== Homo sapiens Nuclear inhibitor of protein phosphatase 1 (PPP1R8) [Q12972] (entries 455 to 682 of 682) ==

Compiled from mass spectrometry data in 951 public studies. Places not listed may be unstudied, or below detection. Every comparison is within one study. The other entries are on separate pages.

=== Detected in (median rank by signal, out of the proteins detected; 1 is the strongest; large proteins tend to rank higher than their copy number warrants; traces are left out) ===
monocyte-derived mature dendritic cells (Homo sapiens with Human alphaherpesvirus 1)  #2300 of 3900 (1 study)
monocyte-derived mature dendritic cells  #2300 of 3900 (1 study)
myotubes  #2600 of 4800 (1 study)
HFF-1 cells (Homo sapiens with Monkeypox virus)  #2100 of 3000 (1 study)
iPSC-derived macrophages  #3200 of 7200 (2 studies, 2900 to 3500)
granulosa cells  #2700 of 5200 (2 studies, 2300 to 3100)
iPSC-derived astrocytes (Homo sapiens with JC polyomavirus)  #3300 of 7600 (1 study)
trophectoderm stem cells  #2100 of 3000 (1 study)
LPS141 cells  #3100 of 6600 (1 study)
foreskin fibroblasts  #3200 of 7200 (1 study)
SCC13 cells  #2500 of 4400 (1 study)
iPSC-derived retinal pigment epithelium  #3300 of 7600 (1 study)
A549-ACE2 cells (Homo sapiens with Severe acute respiratory syndrome-related coronavirus)  #2900 of 5700 (1 study)
LM2 cells  #3300 of 7400 (1 study)
ACHN cells  #2300 of 3400 (1 study)
melanoma  #3300 of 7300 (3 studies, 2100 to 4000)
HBEC3-KT cells  #2600 of 4600 (1 study)
Mast97 cells  #3600 of 8700 (1 study)
SK-MEL-239 cells  #2700 of 4700 (1 study)
NCI-H838 cells  #2200 of 3100 (1 study)
ABC-1 cells  #2200 of 3300 (1 study)
BJ-5ta cells  #3100 of 6400 (1 study)
LS1034 cells  #3500 of 7900 (1 study)
UPMM3 cells  #2200 of 3200 (1 study)
osteoblasts  #3300 of 7100 (1 study)
oral squamous cell carcinoma  #2700 of 4600 (1 study)
mature monocyte-derived dendritic cells (Homo sapiens with human herpesvirus 2)  #2400 of 3800 (1 study)
A549 cells (Homo sapiens with Simian adenovirus Y25 with Severe acute respiratory syndrome coronavirus 2)  #3200 of 6400 (1 study)
bone marrow plasma cells  #2800 of 4900 (2 studies, 2200 to 3400)
Caco-2 cells  #3000 of 5700 (4 studies, 1500 to 4600)
iPSC-derived microglia  #3300 of 6700 (2 studies, 3000 to 3500)
iPSC-derived midbrain progenitor cells  #3300 of 6700 (1 study)
induced regulatory T cells  #2400 of 3500 (1 study)
kidney tubular epithelial cells  #3800 of 9200 (1 study)
teratoma  #2300 of 3400 (1 study)
lung tumor  #3200 of 6600 (3 studies, 2300 to 3700)
lung adenocarcinoma cells  #3400 of 7100 (2 studies, 3100 to 3600)
Capan-2 cells  #2800 of 4900 (1 study)
MAST109 cells  #3700 of 8700 (1 study)
KCNR cells  #3700 of 8700 (1 study)
MDA-MB-468 cells  #3000 of 5600 (5 studies, 1900 to 3200)
activated CD4+ T cells  #2400 of 3400 (1 study)
143B cells  #2700 of 4500 (1 study)
NCI-H2030 cells  #3000 of 5600 (2 studies, 3000 to 3100)
MelJuSo cells  #2900 of 5000 (2 studies, 1900 to 3900)
colorectal adenoma  #3000 of 5200 (2 studies, 2600 to 3300)
fibroblasts (Homo sapiens with Murine respirovirus)  #3500 of 7300 (1 study)
HPNE cells  #2900 of 4900 (1 study)
blood neutrophils  #2900 of 5000 (1 study)
cultured adipocytes  #3200 of 6000 (1 study)
iPSC-derived cardiomyocyte differentiation culture  #2700 of 4400 (1 study)
colon  #2900 of 4800 (3 studies, 1500 to 3400)
kidney  #2500 of 3700 (2 studies, 1900 to 3100)
MDA-MB-231-LM2 cells  #3100 of 5600 (1 study)
HPAF-II cells  #2900 of 4900 (1 study)
low-grade serous ovarian carcinoma cell lines  #3100 of 5500 (1 study)
ovarian clear cell carcinoma cells  #3200 of 6100 (1 study)
BeWo b30 cells  #2600 of 4000 (1 study)
VL-17A cells  #3200 of 6100 (1 study)
choroid plexus organoids  #3300 of 6300 (1 study)
umbilical vein endothelial cells  #3100 of 5600 (4 studies, 1900 to 3900)
SK-MEL-2 cells  #3400 of 6600 (1 study)
cardiac fibroblasts  #2600 of 3900 (1 study)
IMR-90 cells  #3600 of 7500 (1 study)
colon mucosa  #2900 of 4600 (2 studies, 2800 to 2900)
EGI-1 cells  #3200 of 5800 (1 study)
aortic smooth muscle cells  #3100 of 5300 (1 study)
skin-derived mast cells  #2700 of 4100 (1 study)
stem cell-derived cardiomyocyte aggregates  #2700 of 4000 (1 study)
iPSC-derived midbrain dopaminergic neurons  #3500 of 6800 (2 studies, 3300 to 3800)
cardiac organoids  #3100 of 5200 (2 studies, 2600 to 3600)
iPSC-derived astrocytes  #3600 of 6900 (3 studies, 2500 to 4400)
CD4+ CAR-T cells  #3100 of 5100 (1 study)
intestinal epithelial cell monolayers  #3200 of 5500 (1 study)
RPTEC/TERT1 cells  #2700 of 4000 (1 study)
HFFF-TERT fibroblasts (Homo sapiens with human cytomegalovirus)  #3300 of 5800 (1 study)
organotypic epidermis  #3600 of 6700 (1 study)
trophoblast stem cells  #3200 of 5200 (2 studies, 2700 to 3600)
cholangiocytes  #3800 of 7500 (1 study)
A549-hACE2 cells  #3600 of 6700 (1 study)
KMS-34 cells  #3000 of 4700 (1 study)
exocrine pancreas  #3400 of 5800 (2 studies, 3000 to 3700)
adrenal gland  #3700 of 6900 (2 studies, 3300 to 4200)
NCI-H292 cells  #3500 of 6000 (1 study)
A549-hACE2 cells (Homo sapiens with Severe acute respiratory syndrome coronavirus 2)  #3700 of 6700 (1 study)
brain  #3600 of 6300 (1 study)
intestinal organoid monolayers (Homo sapiens with microbial community)  #3600 of 6300 (1 study)
pancreatic stroma  #3300 of 5300 (1 study)
placenta barrier model  #3800 of 7000 (1 study)
kidney tubulointerstitium  #3800 of 6800 (1 study)
OE33 cells  #3400 of 5500 (1 study)
pancreatic islets  #3900 of 6900 (1 study)
AGS cells  #3400 of 5300 (3 studies, 2500 to 3600)
bone marrow mesenchymal stromal cells  #3600 of 5800 (1 study)
vertebra  #3600 of 5700 (1 study)
midbrain organoids  #3700 of 6300 (1 study)
breast  #3600 of 5900 (1 study)
luminal progenitor cells  #3600 of 5800 (1 study)
pelvis bone marrow  #3500 of 5500 (1 study)
exocrine pancreas parenchyma  #3700 of 5900 (1 study)
cancer-associated fibroblasts  #4000 of 6700 (2 studies, 3900 to 4000)
synovial fibroblasts  #3800 of 6000 (1 study)
IGROV1 cells  #3600 of 5200 (1 study)
kidney cortex  #4000 of 6200 (1 study)
patient-derived tumoroids  #4100 of 6600 (1 study)
pancreas  #4000 of 6300 (2 studies)
liver  #3800 of 5600 (7 studies, 1400 to 4800)
heart left ventricle  #4200 of 6800 (2 studies, 3100 to 5400)
hepatic stellate cells  #4200 of 6400 (1 study)
KBM-7 cells  #4600 of 7500 (1 study)
left ventricle  #4400 of 6700 (2 studies, 4000 to 4700)
D283 Med cells  #5200 of 9600 (1 study)
thoracic aorta  #4400 of 6800 (1 study)
metastatic pancreatic ductal adenocarcinoma tumor  #4600 of 7000 (1 study)
proximal tubular epithelial cells  #4400 of 6400 (1 study)

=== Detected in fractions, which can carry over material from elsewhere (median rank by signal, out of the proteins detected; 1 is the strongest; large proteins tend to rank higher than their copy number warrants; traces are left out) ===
naive pluripotent stem cells, chromatin  #640 of 5600 (1 study)
HL-60 cells, nucleus  #320 of 1300 (1 study)
HEK293 cells, chromatin  #640 of 4500 (1 study)
SU-DHL-5 cells, chromatin  #600 of 3400 (1 study)
HEK293F cells, nucleus  #790 of 5100 (1 study)
HEK293 cells, Sarkosyl-soluble fraction  #640 of 3300 (1 study)
HEK293 cells, nucleoplasm  #720 of 4000 (1 study)
Jurkat cells, nucleus  #510 of 1900 (1 study)
RPE1 cells, chromatin  #860 of 4600 (1 study)
KBM-7 cells, chromatin  #740 of 3200 (1 study)
BEAS-2B cells, nucleus  #890 of 3600 (1 study)
fibroblasts, nucleus  #1300 of 6600 (1 study)
HEK293 cells, cytosol  #930 of 3500 (1 study)
fibroblasts, nucleus (Homo sapiens with Murine respirovirus)  #1300 of 6600 (1 study)
Jurkat cells, extracellular vesicles  #1000 of 3600 (1 study)
HCT116 cells, nucleus  #1200 of 4700 (1 study)
HEK293 cells, soluble fraction  #1200 of 4200 (1 study)
IMR-90 cells, insoluble fraction  #2000 of 7300 (1 study)

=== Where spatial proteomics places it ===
nucleus  U2OS cells, NCI-H1568 cells, NCI-H1975 cells, NCI-H2009 cells, NCI-H727 cells, Flp-In 293 cells, HEK293 cells, SGBS preadipocytes, iNeurons
nucleosol  HCC827 cells, MCF7 cells, NCI-H322 cells

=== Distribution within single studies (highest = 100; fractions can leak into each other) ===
haematopoietic and lymphoid cancer cell lines 100, autonomic ganglia cancer cell lines 69, bone cancer cell lines 65, prostate cancer cell lines 63, down to biliary tract cancer cell lines 28
HEK293T cells 100, HCT116 cells 74, RPE1 cells 61, U2OS cells 54
K562 cells 100, Jurkat cells 73, LPS141 cells 65, A431 cells 65, down to SK-MEL-147 cells 45
PANC-1 cells 100, AsPC-1 cells 83, HPAC cells 80, MIA PaCa-2 cells 64, down to SW1990 cells 37
Huh-6 cells 100, HepG2 cells 88, Huh7 cells 81, SNU-182 cells 80, down to PH5CH-LTm cells 42

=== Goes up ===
human A549 cells | NS1 G184R vs NS1 G184 virus (F103/M106 background) | 1.5x (n=6)
human A549 lung carcinoma cells | PRDX6 knockdown vs control siRNA | 2.4x (n=3)
human A549 lung carcinoma cells | PRDX6 knockdown vs control siRNA, both with 4 Gy ionizing radiation | 1.9x (n=3)
crude chromatin fraction of human HEK293 cells | heat shock vs control | 1.5x (n=3)
crude chromatin fraction of human HEK293 cells | heat shock followed by recovery vs control | 1.5x (n=3)
human HFFF-TERT fibroblasts | MG132 (from 2 h after infection) vs no MG132, in vaccinia virus infection at 12 h | 1.9x (n=3)
secreted proteins in serum-free conditioned medium of human HS-5 bone marrow stromal cells | LYN knockout vs wild type | quantified only in LYN KO (n=3)
H9 human embryonic stem cells differentiating into induced neurons by NGN2 induction | day 1 vs day 0 of neuronal differentiation | 1.5x (n=2)
H9 human embryonic stem cells differentiating into induced neurons by NGN2 induction | day 2 vs day 0 of neuronal differentiation | 1.6x (n=2)
H9 human embryonic stem cells differentiating into induced neurons by NGN2 induction | day 4 vs day 0 of neuronal differentiation | 1.8x (n=2)
H9 human embryonic stem cells differentiating into induced neurons by NGN2 induction | day 6 vs day 0 of neuronal differentiation | 1.8x (n=2); this study has 3 more such comparisons
human induced pluripotent stem cells 201B7 vs human dermal fibroblasts HDF1388 in culture | iPSC 201B7 vs parental dermal fibroblasts | 1.8x (n=3)
human NGN3-inducible iPSC-derived neurons (NGN3m line) differentiated in culture | day 3 vs day 0 of doxycycline-induced NGN3 differentiation | 1.8x (n=3)
human NGN3-inducible iPSC-derived neurons (NGN3m line) differentiated in culture | day 5 vs day 0 of doxycycline-induced NGN3 differentiation | 1.5x (n=3)
liver tissue from patients with hepatocellular carcinoma | hepatocellular carcinoma tumor vs adjacent non-tumor tissue | 2.3x (n=124)
3D neural stem cell spheroids derived from human SBAD2 iPSCs by neural induction vs human SBAD2 induced pluripotent stem cells | day 21 neural stem cells vs day 0 iPSCs | 1.8x (n=5)
human SW620 colorectal adenocarcinoma cells vs human SW480 colorectal adenocarcinoma cells | SW620 vs SW480 cells | 1.3x (n=3)
human U-2 OS osteosarcoma cells | IFN-γ (24 h) vs untreated control at 24 h | 2.1x (n=3)

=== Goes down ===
human 22Rv1 prostate cancer cells | PeS-9 (4 µM, 48 h) vs DMSO vehicle | 1.9x (n=3)
primary B cells isolated from human peripheral blood and cultured | EBV infection (14 days) vs uninfected | 1.4x (n=3)
primary B cells isolated from human peripheral blood and cultured | EBV infection (28 days) vs uninfected | 1.4x (n=3)
10-week cortical organoids differentiated from human induced pluripotent stem cells vs human induced pluripotent stem cells (UCLiOO017-A-1 line) | cortical organoids (IDMA medium) vs undifferentiated iPSCs | 1.8x (n=3)
10-week cortical organoids differentiated from human induced pluripotent stem cells vs human induced pluripotent stem cells (UCLiOO017-A-1 line) | cortical organoids (BrainPhys medium) vs undifferentiated iPSCs | 4x (n=3)
human induced pluripotent stem cells undergoing hepatogenic differentiation | day 20 of HC3X differentiation vs day 0 undifferentiated | 1.8x (n=4)
human embryonic stem cell-derived skeletal muscle myotubes (GENEA016 line) differentiated in culture | follistatin vs untreated | 1.6x (n=3)
human HFFF-TERT fibroblasts | vaccinia virus 12 h vs 18 h mock | 1.5x (n=3)
human HFFF-TERT fibroblasts | vaccinia virus 18 h vs 18 h mock | 1.8x (n=3)
human iPSC-derived NGN2-induced glial-free excitatory neurons (igNeurons) differentiated from iPSCs | day 40 neurons vs undifferentiated iPSCs | 1.9x (n=3)
human iPSC-derived cardiomyocytes | day 60 vs day 5 of maturation, wild type | 2.1x (n=3)
human iPSC-derived cardiomyocytes | day 60 vs day 5 of maturation, cTnC D65A mutant | 2.9x (n=3)
human KOLF2.1J iPSCs differentiated into neurons in culture | day 28 of neuronal differentiation vs undifferentiated iPSCs | 1.6x (n=5)
human Ff-I01 iPSCs differentiated into hepatocyte-like cells in 2D culture | day 17 of differentiation vs day 0 iPSCs | 1.5x (n=2)
human Ff-I01 iPSCs differentiated into hepatocyte-like cells in 2D culture | day 21 of differentiation vs day 0 iPSCs | 1.7x (n=3)
human jejunal enteroids derived from adult stem cells | apical-out suspension culture vs Matrigel culture, both in differentiation medium for 6 days | 2.1x (n=4)
human K562 chronic myeloid leukemia cells and their imatinib-resistant derivative ImR | imatinib-resistant ImR vs parental K562, both drug-free | 1.8x (n=4)
formalin-fixed paraffin-embedded liver tissue from patients with hepatocellular carcinoma | lymphocyte-rich hepatocellular carcinoma vs adjacent normal tissue | 1.6x (n=13)
monocyte-derived myeloid cells from healthy human blood donors vs monocytes from healthy human blood donors | M1 macrophages vs monocytes | 2x (n=3)
monocyte-derived myeloid cells from healthy human blood donors vs monocytes from healthy human blood donors | M2 macrophages vs monocytes | 2x (n=3)
human MDA-MB-231 breast cancer cells | palbociclib (7 days) vs DMSO, in serum-containing medium | 1.7x (n=2)
human MDA-MB-231 breast cancer cells | palbociclib (7 days) vs DMSO, serum-free medium for the last 24 h | 1.4x (n=3)
human high-grade serous ovarian cancer cells | BCL2 inhibitor (72 h) vs DMSO | 1.5x (n=3)
human RD-ES Ewing sarcoma cells with doxycycline-inducible EWSR1-FLI1 shRNA | doxycycline-induced EWSR1-FLI1 knockdown vs untreated | 1.7x (n=3)
human ReNcell neural stem cells differentiated into neurons | day 18 vs day 0 of neuronal induction, 2D culture | 1.4x (n=2)
human ReNcell neural stem cells differentiated into neurons | day 18 vs day 0 of neuronal induction, 3D culture | 2x (n=2)
human RPE1 cells arrested in G1 with palbociclib | palbociclib 6 days vs 2 days | 1.3x (n=3)
human RPE1 cells arrested in G1 with palbociclib | palbociclib alone (enlarged) vs palbociclib plus Torin1 for 6 days | 1.3x (n=3)
PMA-differentiated human THP-1 macrophages | MVA infection (4 h) vs mock-infected (4 h) | 1.3x (n=2)
PMA-differentiated human THP-1 macrophages | MVA infection (12 h) vs mock-infected (12 h) | 1.8x (n=2)
PMA-differentiated human THP-1 macrophages | MVA infection with cytosine arabinoside (12 h) vs mock-infected (12 h) | 1.6x (n=2)
human WI-38 fibroblast cells | aging vs control | 2.5x

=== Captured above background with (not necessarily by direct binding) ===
RIME pull-downs from human 42D enzalutamide-resistant prostate cancer cells | ARNTL pull-down vs IgG, enzalutamide-resistant 42D cells | 4x (n=4)
BioID streptavidin pull-downs of BirA*-ARGLU1 from human Flp-In T-REx 293 cells vs streptavidin pull-downs of BirA* control from human Flp-In T-REx 293 cells | BirA*-ARGLU1 pull-down vs BirA* alone, both vehicle-treated | quantified only in ARGLU1 vehicle (n=2)
co-immunoprecipitates from human foreskin fibroblasts (HFF) | anti-PP1 pull-down vs control IgG, mock-infected, 4 h | quantified only in PP1 mock 4 h (n=3)
co-immunoprecipitates from human foreskin fibroblasts (HFF) | anti-PP1 pull-down vs control IgG, mock-infected, 96 h | quantified only in PP1 mock 96 h (n=3)
streptavidin pull-downs of biotinylated nuclear proteins from human HCT116 cells | RBM42-APEX2 pull-down vs parental control without APEX2, untreated | quantified only in RBM42-APEX2 untreated (n=3)
streptavidin pull-downs of biotinylated nuclear proteins from human HCT116 cells | RBM42-APEX2 pull-down vs parental control without APEX2, both etoposide-treated | quantified only in RBM42-APEX2 etoposide (n=3)
Strep-Tactin pull-downs from human HEK293 Flp-In T-REx cells stably expressing Strep-HA tagged bait proteins | PP1alpha pull-down vs GFP alone | 17000x (n=3)
streptavidin pull-downs of biotinylated proteins from human HEK293 cells expressing BioID2 fusions | nsp1-BioID2 pull-down vs BioID2-HA control pull-down | quantified only in nsp1-BioID2 (n=2)
APEX proximity-labelling streptavidin pull-downs from human HEK293 cells expressing mu-opioid receptor | EYA4-APEX vs cytosolic APEX | 4.8x (n=3)
anti-FLAG pull-downs from human HEK293T cells | PPP1CA-FLAG pull-down (non-targeting siRNA) vs empty FLAG vector | quantified only in PPP1CA siCTRL (n=3)
anti-FLAG pull-downs from human HEK293T cells | PPP1CA-FLAG pull-down (URI1 siRNA) vs empty FLAG vector | quantified only in PPP1CA siURI1 (n=3)
streptavidin pull-downs of biotinylated proteins from human HEK293T cells | N-terminal BirA-PAX3-FOXO1 proximity labelling vs BirA alone | 3.8x (n=4)
anti-GFP chromatin pull-downs from human HEK293T cells with doxycycline-induced GFP-tagged protein | ZBTB11-GFP pull-down vs GFP alone | quantified only in ZBTB11-GFP (n=2)
anti-GFP pull-downs from human HEK293T cells transiently expressing split-Venus fragments | FAM134C homodimer pull-down vs Venus fragments alone | 3.4x (n=3)
BioID streptavidin pull-downs from human HEK293T cells | TRMT112-BirA* pull-down vs eGFP-BirA* | 3.5x (n=5)
anti-Flag pull-downs from human HEK293T cells | Flag-p62 pull-down vs empty vector pull-down | 10x (n=3)
streptavidin pull-downs of biotinylated proteins from live human HEK293T cells expressing APEX2 constructs | APEX2-lamin A fusion vs free APEX2 | 5.7x (n=4)
streptavidin pull-downs from paraformaldehyde-fixed human HEK293T cells expressing lamin A, labelled in trans with scFv-APEX2 | SunTag-lamin A vs untagged lamin A | 2.7x (n=3)
RIME pull-downs from human LNCaP prostate cancer cells | ARNTL pull-down vs IgG, cells in FBS | 2.8x (n=4)
RIME pull-downs from human LNCaP prostate cancer cells | ARNTL pull-down vs IgG, cells treated with enzalutamide for 48 h | 2.9x (n=4)
anti-Flag BAR pull-downs from human MCF7-Tet-Off cells with inducible ERα-Flag | ERα-Flag BAR without doxycycline vs with doxycycline (ERα-Flag silenced) | 4.9x (n=3)
BAR pull-downs from human MCF7 cells | ERα BAR vs no-primary-antibody control | 5.9x (n=3)
RIME pull-downs from human MCF7 cells | anti-ER pull-down vs rabbit IgG, both Nutlin-treated | quantified only in ER Nutlin (n=4)
anti-GFP pull-downs from human U2OS cells | GFP-FAM134B pull-down vs GFP alone | quantified only in FAM134B DMSO (n=3)
streptavidin pull-downs from human U2OS Flp-In T-REx cells expressing TurboID fusions, induced with tetracycline for 24 h | TurboID-TAp53β pull-down vs TurboID alone | quantified only in TAp53β (n=3)
streptavidin pull-downs from human U2OS Flp-In T-REx cells expressing TurboID fusions, induced with tetracycline for 24 h | TurboID-Δ40p53α pull-down vs TurboID alone | quantified only in Δ40p53α (n=3)

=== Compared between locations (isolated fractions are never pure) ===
Homo sapiens CD4+ T cells | nucleus vs cytosol, resting cells | 1.9x higher (n=3)
Homo sapiens cultured cells | nucleus vs cytoplasm in mock-infected cells | 12x higher (n=4)
Homo sapiens foreskin fibroblasts | nuclear vs cytoplasmic fraction, mock-infected | 4x higher (n=3)
Homo sapiens HEK293F cells | nuclear fraction vs cytoplasmic fraction | 6.3x higher (n=4)
Homo sapiens | HepG2 cells vs PH5CH hepatocytes | 1.6x higher (n=3)
Homo sapiens | HT-29 cells vs iPSCs | 1.5x higher (n=3)
Homo sapiens | HUVECs vs iPSCs | 1.8x lower (n=3)
Homo sapiens | hiPS cells vs HEK293 cells, both carrying inducible KRAB-dCas9 | 2.1x lower (n=3)
Homo sapiens iPSC-derived cortical neurons | neurites vs somata, wild-type ZNF804A | 1.9x lower (n=5)
sorted cells of the IDH1-mutant astrocytoma-derived line LGG275 after growth factor withdrawal | CD44-negative GLAST-negative oligodendrocyte-like cells vs CD44-positive GLAST-positive astrocyte-like cells | 1.6x higher (n=3)

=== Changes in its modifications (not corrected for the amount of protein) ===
S178 phosphorylation (Q12972): human BL-2 Burkitt lymphoma cells | 30 min anti-IgM stimulation vs unstimulated, both with DMSO solvent | 1.5x lower (n=2)
T179 phosphorylation (Q12972): human BL-2 Burkitt lymphoma cells | 30 min anti-IgM stimulation vs unstimulated, both with DMSO solvent | 1.8x lower (n=2)